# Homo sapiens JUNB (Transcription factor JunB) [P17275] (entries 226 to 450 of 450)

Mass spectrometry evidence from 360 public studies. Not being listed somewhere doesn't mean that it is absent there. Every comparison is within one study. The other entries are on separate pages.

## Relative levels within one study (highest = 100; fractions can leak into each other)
• HCC1937 cells 100, HCC1954 cells 84, BT-549 cells 78, HCC70 cells 76, down to HCC1569 cells 49
• SUM149PT cells 100, HCC38 cells 66, BT-20 cells 60, HCC1143 cells 51, down to CAL-51 cells 26
• HCC1937 cells 100, MDA-MB-468 cells 75, BT-549 cells 61, MDA-MB-231 cells 49, down to HCC2157 cells 28
• foreskin fibroblasts 100, embryoid bodies 29, induced pluripotent stem cells 16
• A375 cells 100, RPMI-7951 cells 43, G-361 cells 16, SK-MEL-1 cells 13, down to SH-4 cells 9
• COG-LL-356h cells 100, CCRF-SB cells 82, SEM cells 53, NALL-1 cells 49, down to HPB-ALL cells 15
• KYSE-270 cells 100, SU.86.86 cells 16, COR-L24 cells 1, TT cells 1
• CAL-33 cells 100, SK-N-AS cells 59, Jurkat cells 12, HEK293T cells 6
• stromal vascular fraction 100
• SNU-182 cells 100, Hep3B cells 97, SNU-387 cells 91, PH5CH hepatocytes 89, down to HepG2 cells 13
• A431 cells 100, NCI-H1975 cells 43, NCI-H2030 cells 42, MCF7 cells 30, down to Jurkat cells 14
• SNU-182 cells 100, Hep3B cells 97, SNU-387 cells 91, PH5CH cells 89, down to HepG2 cells 13
• GIN8 cells 100, GIN28 cells 44, GIN31 cells 40, astrocytes 26

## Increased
• 6 Gy irradiation (48 h) vs untreated, in PBRM1 knockout cells [human 1BR3-hTERT immortalized fibroblasts]: 3x (n=2)
• actinomycin D + nutlin-3a vs untreated [human A549 lung carcinoma cells (lysate)]: 16x (n=3)
• PR8 wild-type influenza A virus infection vs mock [human A549 cells]: 2.1x (n=6)
• NS1 G184R vs NS1 G184 virus (dsRNA-binding mutant, F103/M106 background) [human A549 cells]: 2.2x (n=6)
• SARS-CoV-2 infection vs mock [primary human brain astrocytes cultured from healthy cortical tissue]: 1.5x (n=3)
• EBV infection (2 days) vs uninfected [primary B cells isolated from human peripheral blood and cultured]: 1.7x (n=3)
• EBV infection (4 days) vs uninfected [primary B cells isolated from human peripheral blood and cultured]: 1.4x (n=3)
• EBV infection (28 days) vs uninfected [primary B cells isolated from human peripheral blood and cultured]: 1.4x (n=3)
• SARS-CoV-2 infection vs mock, both vehicle-treated [primary normal human bronchial epithelial cells (NHBE) grown in culture]: 1.5x (n=6)
• RS-35d (20 µM, 24 h) vs DMSO vehicle [human BxPC-3 pancreatic ductal adenocarcinoma cells]: 3.2x (n=3)
• anti-CD3/CD28 activation (12 h) vs unstimulated [human CD4+ T cells isolated from peripheral blood]: 7.3x (n=3)
• iTreg vs Th0 polarization, both at 5 days [human CD4+ T cells isolated from blood and cultured in vitro]: 1.4x (n=3)
• 48 h after BCR stimulation vs before stimulation [primary chronic lymphocytic leukemia B cells from peripheral blood of patients, cultured ex vivo]: 6.1x (n=6)
• differentiated cells vs stem cells [differentiated epithelial cells of human colon organoids grown in vitro vs stem cells of human colon organoids grown in vitro]: 1.7x (n=3)
• interferon gamma (600 ng/ml, 48 h) vs DMSO vehicle control [colorectal cancer patient-derived organoid cells expanded in culture]: 4.5x (n=3)
• everolimus vs DMSO [CT5-3hTERT cancer-associated fibroblast spheroids]: 1.8x (n=3)
• omipalisib vs DMSO [CT5-3hTERT cancer-associated fibroblast spheroids]: 1.8x (n=3)
• covalent PIN1 inhibitor CL41 vs DMSO [cultured human cells]: 1.5x (n=2)
• covalent PIN1 inhibitor CL71 vs DMSO [cultured human cells]: 1.4x (n=2)
• Torin plus ATR inhibitor vs Torin alone [cultured human cells (FamC set)]: 1.5x (n=4)
• embryoid bodies vs iPSCs [embryoid bodies differentiated from human hi12 iPSCs vs human hi12 induced pluripotent stem cells]: 1.5x (n=3)
• embryoid body differentiation vs undifferentiated stem cells [embryoid bodies differentiated from human H9 embryonic stem cells vs human H9 embryonic stem cells]: 1.6x (n=3)
• embryoid body differentiation vs undifferentiated stem cells [embryoid bodies differentiated from human HS980 embryonic stem cells vs human HS980 embryonic stem cells]: 1.9x (n=3)
• toxic epidermal necrolysis vs healthy skin [pan-cytokeratin-positive keratinocytes laser-microdissected from FFPE skin biopsies of people]: 2.6x (n=5)
• Sendai virus infection vs uninfected [subcellular fractions of human fibroblast cells]: 1.9x (n=3)
• Sendai virus (4 h) vs uninfected [human fibroblast cells]: 1.5x (n=2)
• Sendai virus (6 h) vs uninfected [human fibroblast cells]: 1.9x (n=2)
• Sendai virus (8 h) vs uninfected [human fibroblast cells]: 1.9x (n=2)
• HSV-1 RF (3 h) vs mock [cytoplasmic fraction of primary human foreskin fibroblasts]: 1.9x (n=3)
• HSV-1 RF (3 h) vs mock [nuclear fraction of primary human foreskin fibroblasts]: 2.8x (n=3)
• TGFB1 (10 ng/mL, 48 h) vs untreated [human HCCLM3 hepatocellular carcinoma cells]: 2.6x (n=3)
• auxin-induced UPF1 depletion (24 h) vs DMSO [human HCT116 cells with auxin-inducible degron-tagged UPF1]: 1.8x (n=4)
• KRAS G12D vs wild-type KRAS expression [human HEK293 Flp-In T-REx cells with tetracycline-induced KRAS-APEX2 fusion]: 6.7x (n=3)
• KRAS G13D vs wild-type KRAS expression [human HEK293 Flp-In T-REx cells with tetracycline-induced KRAS-APEX2 fusion]: 6.2x (n=3)
• hypoxia (1% O2, 1 week) vs normoxia (21% O2) [human HEK293 wild-type cells]: quantified only in Hypoxia (n=3)
• MG132 vs DMSO in complete medium [human HEK293T cells]: 2.9x (n=4)
• MG132 vs DMSO in cysteine-free medium [human HEK293T cells]: 1.7x (n=4)
• acetaminophen plus interleukin-6 vs interleukin-6 alone [human HepG2 hepatoma cells]: 4.8x (n=3)
• diclofenac plus interleukin-6 vs interleukin-6 alone [human HepG2 hepatoma cells]: 1.8x (n=3)
• vaccinia virus 4 h vs 18 h mock [human HFFF-TERT fibroblasts]: 1.9x (n=3)
• vaccinia virus 6 h vs 18 h mock [human HFFF-TERT fibroblasts]: 1.6x (n=3)
• vaccinia virus 8 h vs 18 h mock [human HFFF-TERT fibroblasts]: 1.5x (n=3)
• vaccinia virus 12 h vs 18 h mock [human HFFF-TERT fibroblasts]: 1.6x (n=3); this study has 2 more such comparisons
• MVA infection with cytosine arabinoside (18 h) vs mock-infected [human HFFF-TERT telomerase-immortalised foreskin fibroblasts]: 1.5x (n=2)
• heat-inactivated MVA (18 h) vs mock-infected [human HFFF-TERT telomerase-immortalised foreskin fibroblasts]: 3.2x (n=2)
• narciclasine (24 h) vs DMSO [human HMC3 microglial cells]: 1.6x (n=3)
• Torin2 (24 h) vs DMSO [human HMC3 microglial cells]: 2.4x (n=3)
• elesclomol with CuCl2 vs vehicle (DMSO) [human HT-1080 fibrosarcoma cells]: 2.5x (n=3)
• RSL3 vs vehicle (DMSO) [human HT-1080 fibrosarcoma cells]: 1.4x (n=3)
• 6 h (S phase) vs 0 h after release from palbociclib arrest [human hTERT-RPE-1 cells synchronised with palbociclib]: 1.4x (n=2)
• 1 mM FAC vs untreated [human Huh7 hepatoma cells]: 1.5x (n=4)
• 10 mM FAC vs untreated [human Huh7 hepatoma cells]: 1.7x (n=4)
• 10 mM FAC with copper vs untreated [human Huh7 hepatoma cells]: 3x (n=4)
• 10 mM FAC with copper vs 10 mM FAC alone [human Huh7 hepatoma cells]: 1.8x (n=4)
• 8 uM Bortezomib (4 h) vs untreated, proliferative cells [human IMR90 lung fibroblasts]: 2.5x (n=4)
• 8 uM Bortezomib (4 h) vs untreated, senescent cells [human IMR90 lung fibroblasts]: 2.7x (n=4)
• lesional vs non-lesional skin of psoriasis patients [laser-microdissected inner epidermis (excluding stratum corneum) of human skin biopsies]: 1.8x (n=8)
• lesional psoriasis skin vs healthy control skin [laser-microdissected inner epidermis (excluding stratum corneum) of human skin biopsies]: 1.7x (n=8)
• iPSC-derived endothelial cells (day 21) vs undifferentiated iPSCs [human iPSC-derived endothelial cells vs human induced pluripotent stem cells]: quantified only in iEC (n=3)
• passage 0 vs day 17 of differentiation [human induced pluripotent stem cells differentiated into keratinocytes in culture]: quantified only in Passage 0 (n=5)
• CTL019 CAR-T cells (3 days) vs no CAR-T cells, non-targeting control [human JeKo-1 mantle cell lymphoma cells with CRISPR activation]: 3.4x (n=3)
• erdafitinib-resistant vs parental [human JMSU1 bladder cancer cells]: 2.1x (n=3)
• activation for 6 h vs unstimulated [human Jurkat T cells]: 2.4x (n=3)
• activation for 18 h vs unstimulated [human Jurkat T cells]: 1.5x (n=3)
• chronic BRAF-inhibitor resistant vs parental, both DMSO-treated [human K029A melanoma cells]: 6x (n=3)
• TGF-β for 48 h (samples labelled tgfb_2ug) vs untreated [primary human kidney proximal tubular epithelial cells (hTECs) expanded in culture]: 1.3x (n=3)
• 10 nM R1881 vs ethanol vehicle [human LNCaP cells grown in charcoal-stripped serum medium]: 2.8x (n=3)
• squamous cell carcinoma vs adenocarcinoma [early-stage non-small cell lung cancer tumours]: 1.3x (n=32)
• TGFb vs serum-free medium alone [human LX2 hepatic stellate cells]: 5.1x (n=3)
• TGF-β1 vs untreated [human LX-2 hepatic stellate cell line lysates]: 1.8x (n=6)
• stimulation (anti-CD3/CD28, IL-12, IL-18, 18 h) vs IL-2 only [IL-2 expanded human MAIT cells isolated from blood and cultured]: 3.2x (n=4)
• FGF2 (24 h) vs control [human MCF-7 breast cancer cells]: quantified only in FGF2 24 h (n=3)
• FGF4 (24 h) vs control [human MCF-7 breast cancer cells]: quantified only in FGF4 24 h (n=3)
• IFNγ (250 U/ml, 48 h) vs untreated [human MD55A3 melanoma cells]: 9.3x (n=2)
• JPH203 vs untreated [human MIA PaCa-2 pancreatic cancer cells]: 1.7x (n=3)
• LPS (100 ng/ml, 4 h) vs unstimulated [CD14+ monocytes purified from human peripheral blood and cultured 4 h in RPMI with 5% FCS]: 2.6x (n=5)
• LPS (4 h) vs untreated [human monocyte-derived dendritic cells differentiated in culture from blood monocytes]: 2.2x (n=5)
• M1 polarization (LPS + IFN-gamma) vs M2 polarization (IL-4 + IL-13) [in vitro polarized macrophages derived from blood monocytes of healthy donors]: 4.6x (n=3)
• ALKAL2 (24 h) vs untreated [human NB1 neuroblastoma cells]: 2.6x (n=2)
• IFN-γ (24 h) vs no IFN-γ, both with PTP4A1 siRNA [human NCI-H1944 lung adenocarcinoma cells]: 1.5x (n=3)
• IFN-γ (48 h) vs no IFN-γ, both with PTP4A1 siRNA [human NCI-H1944 lung adenocarcinoma cells]: 1.4x (n=3)
• doxycycline-induced CDS2 knockout vs DMSO vehicle [human OMM2.5 uveal melanoma cells expressing Cas9 with a doxycycline-inducible CDS2 sgRNA]: 2.1x (n=3)
• day 59 duct-like organoids vs day 13 pancreatic progenitors [pancreatic cells differentiated in vitro from human embryonic stem cell line HUES8]: 1.9x (n=3)
• 500 nM brequinar (7 days) vs DMSO [human PaTu-8902 pancreatic cancer cells]: 1.5x (n=3)
• 5 uM brequinar (7 days) vs DMSO [human PaTu-8902 pancreatic cancer cells]: 2x (n=3)
• 5 uM brequinar (24 h) vs DMSO [human PaTu-8988T pancreatic cancer cells]: 1.9x (n=3)
• cisplatin-induced drug-resistant cells vs parental [single human PC3 prostate cancer cells]: 2.1x (n=72)
• 12 h after enzymatic dissociation vs undissociated monolayer [human induced pluripotent stem cell-derived retinal pigment epithelium monolayers]: 7.3x (n=3)
• 48 h after enzymatic dissociation vs undissociated monolayer [human induced pluripotent stem cell-derived retinal pigment epithelium monolayers]: 3.4x (n=3)
• 10-fold excess cysteine vs complete medium (24 h) [human SKBR3 cells]: 2.2x (n=3)
• 2 days after wounding vs 1 day after wounding [full-thickness skin biopsies from leg wounds of healthy older adults]: 1.5x (n=14)
• CDS2 knockout vs control sgRNA [human SK-MEL-2 melanoma cells]: 1.6x (n=4)
• VZV infection (48 h) vs uninfected [human SK-N-BE2 neuroblastoma cells]: 1.7x (n=12)
• acidic pH 6.4 vs pH 7.4, both in hypoxia [human SW1222 colorectal cancer cells]: 1.7x (n=3)
• SW620 vs SW480 cells [human SW620 colorectal adenocarcinoma cells vs human SW480 colorectal adenocarcinoma cells]: 1.6x (n=3)
• chronic vs acute stimulation at day 6 [in vitro stimulated primary human T cells]: 5.1x (n=3)
• chronic vs acute stimulation at day 8 [in vitro stimulated primary human T cells]: 3.3x (n=3)
• LPS (100 ng/ml, 8 h) vs unstimulated [PMA-differentiated human THP-1 cells expressing dCas9-KRAB (CRISPRi)]: 1.8x (n=6)
• prostratin vs untreated [human U1 promonocytic cells latently infected with HIV-1]: 1.5x (n=3)
• DON plus prostratin vs untreated [human U1 promonocytic cells latently infected with HIV-1]: 1.4x (n=3)
• temozolomide for 3 days vs untreated [human U251 glioblastoma cells under continuous temozolomide treatment]: 2.3x (n=5)
• temozolomide for 6 days vs untreated [human U251 glioblastoma cells under continuous temozolomide treatment]: 2.9x (n=5)
• temozolomide for 10 days vs untreated [human U251 glioblastoma cells under continuous temozolomide treatment]: 1.9x (n=5)
• temozolomide for 13 days vs untreated [human U251 glioblastoma cells under continuous temozolomide treatment]: 1.6x (n=5)
• prostratin vs untreated [human U937 promonocytic cells]: 1.4x (n=3)
• DON plus prostratin vs untreated [human U937 promonocytic cells]: 1.8x (n=3)
• 100 mM ethanol for 48 h vs untreated [human VL-17A cells (HepG2 derivative overexpressing alcohol dehydrogenase and CYP2E1)]: 2.4x (n=5)

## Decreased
• gefitinib (48 h) vs untreated, both with control siRNA [human A431 epidermoid carcinoma cells]: 1.5x (n=3)
• gefitinib (24 h) vs untreated, both with BCL6 siRNA [human A431 epidermoid carcinoma cells]: 1.3x (n=3)
• gefitinib (48 h) vs untreated, both with BCL6 siRNA [human A431 epidermoid carcinoma cells]: 1.4x (n=3)
• NS1 G184R vs NS1 G184 virus (S103/I106 background) [human A549 cells]: 1.6x (n=6)
• adrenocortical tumour vs normal adrenal tissue [adrenal gland tissue from children]: 1.8x (n=32)
• SARS-CoV-2 infection (24 h) vs mock [human Calu-3 cells]: 1.8x (n=3)
• STM METTL3 inhibitor vs DMSO [cultured human cells]: 1.4x (n=4)
• rosiglitazone vs solvent control [adipocytes differentiated in culture from stromal vascular fraction cells of human subcutaneous adipose tissue]: quantified only in solvent (n=7)
• Barrett's esophagus vs normal esophagus [esophageal biopsies from humans]: 1.8x (n=5)
• TM9SF2 knockdown vs non-targeting shRNA control [human H460 lung cancer cells]: 1.7x (n=3)
• venetoclax-azacitidine resistant subline vs parental [human HL-60 acute myeloid leukemia cells]: 2.3x (n=4)
• 25 µM mitragynine (24 h) vs DMSO vehicle [human HT-29 colorectal adenocarcinoma cells]: quantified only in vehicle control (n=5)
• replicative senescent vs proliferative, both ATP-supplemented [NP-40-soluble fraction of human IMR90 lung fibroblasts]: 1.7x (n=4)
• Inflachromene (5 days) vs untreated [proliferative early-passage human IMR90 lung fibroblasts]: 2x (n=3)
• serum starvation (0.01% FBS, 1 day) vs complete medium [proliferative early-passage human IMR90 lung fibroblasts]: 1.8x (n=3)
• iPSC 201B7 vs parental dermal fibroblasts [human induced pluripotent stem cells 201B7 vs human dermal fibroblasts HDF1388 in culture]: quantified only in Fibroblasts (n=3)
• RNF19B activation vs non-targeting control, both after CTL019 CAR-T cells [human JeKo-1 mantle cell lymphoma cells with CRISPR activation]: 1.7x (n=3)
• 10-fold excess cysteine vs complete medium (24 h) [human K562 cells]: 1.5x (n=4)
• 100 nM CG-428 (2 h) vs DMSO [human KM-12 colorectal cancer cells]: 1.7x (n=3)
• differentiation day 1 (24 h) vs proliferating myoblasts (day -1) [immortalized human KM155C25 skeletal muscle satellite cells]: 1.8x (n=3)
• differentiation day 2 (48 h) vs proliferating myoblasts (day -1) [immortalized human KM155C25 skeletal muscle satellite cells]: 2x (n=3)
• differentiation day 3 (72 h) vs proliferating myoblasts (day -1) [immortalized human KM155C25 skeletal muscle satellite cells]: 2x (n=3)
• differentiation day 4 (96 h) vs proliferating myoblasts (day -1) [immortalized human KM155C25 skeletal muscle satellite cells]: 1.8x (n=3)
• LNCaP prostate cancer cells vs benign RWPE-1 cells, both in MEM [human LNCaP prostate cancer cells vs human RWPE-1 benign prostate epithelial cells]: quantified only in RWPE-1 MEM (n=3)
• A-83-01 vs no inhibitor, both with TGFb [human LX2 hepatic stellate cells]: 3.4x (n=3)
• 25% cell-free amniotic fluid vs none, both with TGFb [human LX2 hepatic stellate cells]: 2.1x (n=3)
• M1 macrophages vs monocytes [monocyte-derived myeloid cells from healthy human blood donors vs monocytes from healthy human blood donors]: 1.8x (n=3)
• M2 macrophages vs monocytes [monocyte-derived myeloid cells from healthy human blood donors vs monocytes from healthy human blood donors]: 2.5x (n=3)
• palbociclib (7 days) vs DMSO, in serum-containing medium [human MDA-MB-231 breast cancer cells]: 2x (n=2)
• palbociclib (7 days) vs DMSO, serum-free medium for the last 24 h [human MDA-MB-231 breast cancer cells]: 1.9x (n=3)
• CASP3 shRNA vs scrambled shRNA, 3 days after transduction [human MDA-MB-231 breast cancer cells]: 1.3x (n=2)
• radioresistant vs parental (radiosensitive) [human MDA-MB-231 triple-negative breast cancer cells]: 2.8x (n=3)
• 100 nM crenolanib vs DMSO control [human MOLM-14 acute myeloid leukemia cells]: 1.4x (n=3)
• PROTAC 43 pretreatment vs DMSO pretreatment, both followed by a1dj (10 nM, 2 h) [human MV4-11 leukemia cells]: 1.6x (n=4)
• ALKAL2 with lorlatinib vs ALKAL2 alone, 24 h [human NB1 neuroblastoma cells]: 3.3x (n=2)
• compound T (48 h) vs DMSO [human NCI-H660 cells]: 1.7x (n=3)
• PRLX-93936 (500 nM, 10 h) vs DMSO [human PANC-1 pancreatic cancer cells]: 2.1x (n=3)
• RMC-7977 (24 h) vs DMSO [human PANC-1 pancreatic cancer cells]: 1.6x (n=3)
• RMC-7977 (168 h) vs DMSO [human PANC-1 pancreatic cancer cells]: 4.5x (n=3)
• interleukin-6 plus diclofenac vs interleukin-6 alone (6 h) [primary human hepatocytes in culture]: 3.2x (n=3)
• KSFM vs MEM culture medium in RWPE-1 cells [human RWPE-1 benign prostate epithelial cells]: 2x (n=3)
• MVA infection (4 h) vs mock-infected (4 h) [PMA-differentiated human THP-1 macrophages]: 1.8x (n=2)
• MVA infection (12 h) vs mock-infected (12 h) [PMA-differentiated human THP-1 macrophages]: 4.2x (n=2)
• MVA infection with cytosine arabinoside (12 h) vs mock-infected (12 h) [PMA-differentiated human THP-1 macrophages]: 3.9x (n=2)
• aging vs control [human WI-38 fibroblast cells]: 2.3x

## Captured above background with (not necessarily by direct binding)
• N-terminal miniTurbo-SOX10 pull-down vs NLS-miniTurbo control [streptavidin pull-downs of biotinylated proteins from human A375 melanoma cells expressing miniTurbo-tagged SOX10 vs streptavidin pull-downs of biotinylated proteins from human A375 melanoma cells expressing nuclear-localized miniTurbo]: 10x (n=3)
• base-edited endogenous p53-BirA* fusion vs uncut T2A-BirA* cells (no guide RNA) [streptavidin pull-downs from human HCT116 cells]: 3.8x (n=3)
• RBM42-APEX2 pull-down vs parental control without APEX2, untreated [streptavidin pull-downs of biotinylated nuclear proteins from human HCT116 cells]: quantified only in RBM42-APEX2 untreated (n=3)
• RBM42-APEX2 pull-down vs parental control without APEX2, both etoposide-treated [streptavidin pull-downs of biotinylated nuclear proteins from human HCT116 cells]: quantified only in RBM42-APEX2 etoposide (n=3)
• ZC3H4-TurboID pull-down vs wild-type control pull-down [streptavidin pull-downs from human HCT116 cells]: 4x (n=5)
• EYA4-APEX vs cytosolic APEX [APEX proximity-labelling streptavidin pull-downs from human HEK293 cells expressing mu-opioid receptor]: 8.5x (n=3)
• TurboID-FOXD1 pull-down vs TurboID alone [streptavidin pull-downs from human 293T cells expressing TurboID]: quantified only in FOXD1 bait (n=3)
• TurboID-FOXN4 pull-down vs TurboID alone [streptavidin pull-downs from human 293T cells expressing TurboID]: quantified only in FOXN4 bait (n=3)
• anti-ER pull-down vs rabbit IgG, both Nutlin-treated [RIME pull-downs from human MCF7 cells]: quantified only in ER Nutlin (n=4)
• IRF9-TurboID vs TurboID-GFP, both with IFN-α2 for 20 min [streptavidin pull-downs of biotinylated proteins from human MRC-5/hTERT lung fibroblasts expressing TurboID fusions]: 7.3x (n=3)
• TYK2-TurboID vs TurboID-GFP-NES, no IFN-α2 [streptavidin pull-downs of biotinylated proteins from human MRC-5/hTERT lung fibroblasts expressing TurboID fusions]: quantified only in TYK2 0 min (n=3)
• TYK2-TurboID vs TurboID-GFP-NES, both with IFN-α2 for 120 min [streptavidin pull-downs of biotinylated proteins from human MRC-5/hTERT lung fibroblasts expressing TurboID fusions]: quantified only in TYK2 120 min (n=3)
• C/EBPα p42-BirA vs BirA alone [neutravidin pull-downs of biotinylated proteins from human NB4 cells expressing BirA ligase]: 27x (n=8)
• C/EBPα p30-BirA vs BirA alone [neutravidin pull-downs of biotinylated proteins from human NB4 cells expressing BirA ligase]: 6.4x (n=4)
• BirA-KINDLIN3 vs wild type, both with biotin [streptavidin pull-downs from human NB4 promyelocytic leukemia cells differentiated with ATRA for 7 days]: quantified only in BirA-KINDLIN3 + biotin (n=3)
• FOSL1 pull-down vs control IgG [anti-FOSL1 immunoprecipitates from in vitro differentiated human Th17 cells derived from umbilical cord blood naive CD4+ T cells]: quantified only in FOSL1 IP (n=3)
• TurboID-PML wild type vs TurboID alone [streptavidin pull-downs from human U2OS cell lines stably expressing TurboID constructs]: 2.3x (n=3)
• TurboID-PML 3MAS mutant vs TurboID alone [streptavidin pull-downs from human U2OS cell lines stably expressing TurboID constructs]: 4.6x (n=3)
• TurboID-PML wild type vs TurboID alone, both with arsenic trioxide [streptavidin pull-downs from human U2OS cell lines stably expressing TurboID constructs]: 2.5x (n=3)
• myc-BirA*-TLE1 proximity labelling vs myc-BirA* alone [streptavidin pull-downs from human U2OS cells expressing myc-BirA* constructs]: 3.7x (n=2)
• myc-BirA*-TLE3 proximity labelling vs myc-BirA* alone [streptavidin pull-downs from human U2OS cells expressing myc-BirA* constructs]: 2x (n=2)

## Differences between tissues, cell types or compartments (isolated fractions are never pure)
• nucleus vs cytosol, resting cells [Homo sapiens CD4+ T cells]: 5.8x higher (n=3)
• cultured fibroblasts vs cultured keratinocytes [Homo sapiens]: 3.5x lower (n=5)
• fibroblasts vs iPSCs [Homo sapiens]: 5.2x higher (n=3)
• nuclear vs cytoplasmic fraction, mock-infected [Homo sapiens foreskin fibroblasts]: 2.7x lower (n=3)
• HepG2 cells vs PH5CH hepatocytes [Homo sapiens]: 5.2x lower (n=3)
• HLE cells vs PH5CH hepatocytes [Homo sapiens]: 2.6x lower (n=3)
• PC3 vs 22RV1 cells, both vehicle controls in full medium [Homo sapiens]: 3.2x higher (n=2)
• SCC-25 cells vs HSC-6 cells [Homo sapiens]: 2.1x higher (n=3)
• whole adipose tissue vs stromal vascular fraction [Homo sapiens]: quantified only in Stromal vascular fraction (n=7)

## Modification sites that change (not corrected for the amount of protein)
• K240 acetylation (P17275): KANSL2 knockout vs wild type [human JJN3 multiple myeloma cells]: 1.6x higher (n=4)
• K284 acetylation (P17275): KANSL2 knockout vs wild type [human JJN3 multiple myeloma cells]: 1.7x higher (n=4)
• S117 phosphorylation (P17275): 10% serum (10 min) vs untreated [human cardiac myocytes (HCM) in culture]: 8.1x lower (n=4)
• S117 phosphorylation (P17275): 10% serum (10 min) vs untreated [human DLD-1 cells]: 2x lower (n=4)
• S251 phosphorylation (P17275): 10% serum (10 min) vs untreated [human BT-474 cells]: 2.2x lower (n=4)
• S251 phosphorylation (P17275): 10% serum (10 min) vs untreated [human cardiac myocytes (HCM) in culture]: 26x lower (n=4)
• S251 phosphorylation (P17275): 10% serum (10 min) vs untreated [human DLD-1 cells]: 2.4x lower (n=4)
• S251 phosphorylation (P17275): monkeypox virus infection (24 h) vs mock [human foreskin fibroblast HFF-1 cells]: 2x higher (n=5)
• S251 phosphorylation (P17275): 10% serum (10 min) vs untreated [human MIA PaCa-2 cells]: 4.9x lower (n=4)
• S251 phosphorylation (P17275): 10% serum (10 min) vs untreated [human ML-1 cells]: 5.6x lower (n=4)
• S251 phosphorylation (P17275): DYRK1B-SFB overexpression (doxycycline, 36 h) vs DYRK1B control line [human RPE1 epithelial cells]: 1.3x lower (n=2)
• S251 phosphorylation (P17275): 2 µM rosiglitazone vs solvent control [differentiated human SGBS adipocytes at day 12]: quantified only in solvent (n=4)
• S259 phosphorylation (P17275): CT45 siRNA vs control siRNA, untreated [human 59M ovarian cancer cells]: 1.9x higher (n=4)
• S259 phosphorylation (P17275): HBSS starvation (1 h) vs fed DMEM [human A549 cells]: 2x lower (n=6)
• S259 phosphorylation (P17275): SARS-CoV-2 infection (24 h) vs mock [human A549-ACE2 cells]: 4.4x higher (n=3)
• S259 phosphorylation (P17275): 30 min anti-IgM stimulation vs unstimulated, both with DMSO solvent [human BL-2 Burkitt lymphoma cells]: 1.5x higher (n=2)
• S259 phosphorylation (P17275): monkeypox virus infection (12 h) vs mock [human foreskin fibroblast HFF-1 cells]: 2.6x higher (n=5)
• S259 phosphorylation (P17275): monkeypox virus infection (24 h) vs mock [human foreskin fibroblast HFF-1 cells]: 3.8x higher (n=5)
• S259 phosphorylation (P17275): LB-100 (4 µM, 12 h) vs untreated [human SW-480 colorectal adenocarcinoma cells]: 1.8x higher (n=4)
• S259 phosphorylation (P17275): DYRK1A knockdown (doxycycline 72 h) vs same cells without doxycycline [human U251 glioblastoma cells carrying doxycycline-inducible shRNA]: 2.3x higher (n=4)
• S95 phosphorylation (P17275): 10% serum (10 min) vs untreated [human BT-474 cells]: 9.5x higher (n=4)
• T255 phosphorylation (P17275): SARS-CoV-2 infection (24 h) vs mock [human A549-ACE2 cells]: 5.1x higher (n=3)
• T255 phosphorylation (P17275): 10% serum (10 min) vs untreated [human cardiac myocytes (HCM) in culture]: 2.4x lower (n=4)
• T255 phosphorylation (P17275): MRTX1257 (24 h) vs DMSO [human NCI-H358 lung cancer cells]: 1.5x lower (n=4)
• T255 phosphorylation (P17275): monkeypox virus infection (12 h) vs mock [human foreskin fibroblast HFF-1 cells]: 2.3x higher (n=5)
• T255 phosphorylation (P17275): monkeypox virus infection (24 h) vs mock [human foreskin fibroblast HFF-1 cells]: 4x higher (n=5)
• T255 phosphorylation (P17275): DYRK1A(WT)-SFB overexpression vs parental [human RPE-1 retinal pigment epithelial cells]: 1.5x lower (n=4)
• T255 phosphorylation (P17275): LB-100 (4 µM, 12 h) vs untreated [human SW-480 colorectal adenocarcinoma cells]: 2x higher (n=4)
• T255 and/or S259 phosphorylation (P17275): Humanin (200 nM, 12 h) vs untreated [patient-derived glioblastoma stem-like cells grown in culture]: 2.2x higher (n=3)
• T255 and/or S259 phosphorylation (P17275): differentiated adipocytes (solvent) vs preadipocytes [differentiated human SGBS adipocytes at day 12 vs human SGBS preadipocytes]: 3.4x lower (n=4)